== RPL31B (Large ribosomal subunit protein eL31B), Saccharomyces cerevisiae ==

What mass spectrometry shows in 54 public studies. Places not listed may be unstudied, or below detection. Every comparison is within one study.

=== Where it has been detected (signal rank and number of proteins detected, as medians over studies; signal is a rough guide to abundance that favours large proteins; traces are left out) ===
• cultured cells  rank 340 of 3000 (46 studies, middle half 150 to 930)
• yeast bread (Triticum aestivum with Saccharomyces cerevisiae)  rank 380 of 1400 (1 study)

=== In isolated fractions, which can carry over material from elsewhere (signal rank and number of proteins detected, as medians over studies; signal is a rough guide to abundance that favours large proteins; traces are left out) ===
• cultured cells, nucleus  rank 79 of 3300 (1 study)
• cultured cells, 78,000 g pellet  rank 130 of 2800 (1 study)
• cultured cells, 24,000 g pellet  rank 210 of 3400 (1 study)
• cultured cells, mitochondria  rank 220 of 3300 (2 studies, 170 to 270)
• cultured cells, cytosol  rank 320 of 2600 (1 study)
• cultured cells, 12,000 g pellet  rank 380 of 3600 (1 study)
• cultured cells, 1,000 g pellet  rank 540 of 3900 (1 study)
• cultured cells, 3,000 g pellet  rank 610 of 3900 (1 study)
• cultured cells, 6,000 g pellet  rank 680 of 4000 (1 study)
• cultured cells, vacuoles  rank 530 of 2000 (1 study)
• cultured cells, chromatin  rank 1100 of 4000 (1 study)

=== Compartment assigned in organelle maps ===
• ribosome  yeast cells

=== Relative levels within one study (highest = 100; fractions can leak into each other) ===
• fractions of cultured cells: 100 kDa filter retentate 100
• fractions of cultured cells: 78,000 g pellet 100, 24,000 g pellet 35, cytosol 26, 12,000 g pellet 19, down to 6,000 g pellet 13

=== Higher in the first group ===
• 0.45 mM H2O2 (15 min) vs untreated, monosome fraction [sucrose gradient fractions of formaldehyde-crosslinked cytoplasmic extracts from Saccharomyces cerevisiae BY4741 cells]: 5.7-fold (n=4)
• 10 mM 3-AT (15 min) vs untreated, monosome fraction [sucrose gradient fractions of formaldehyde-crosslinked cytoplasmic extracts from Saccharomyces cerevisiae BY4741 cells]: 31-fold (n=4)
• 2 h recovery vs YPE growth, wild type [Saccharomyces cerevisiae cells]: 1.6-fold (n=3)

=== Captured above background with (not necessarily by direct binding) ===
• Prp43-TAP pull-down vs untagged control pull-down [TAP pull-downs from Saccharomyces cerevisiae BY4741 cells grown in YPD]: 27-fold (n=4)